Synaptopodin 2b (synpo2b) in Danio rerio

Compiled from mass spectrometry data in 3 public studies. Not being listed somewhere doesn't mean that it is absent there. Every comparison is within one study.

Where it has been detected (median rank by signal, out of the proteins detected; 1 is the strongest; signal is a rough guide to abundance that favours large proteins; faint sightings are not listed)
• larval trunk; #1100 of 5700 (1 study)
• larva; #3800 of 6000 (1 study)
• embryo; #4500 of 7700 (1 study)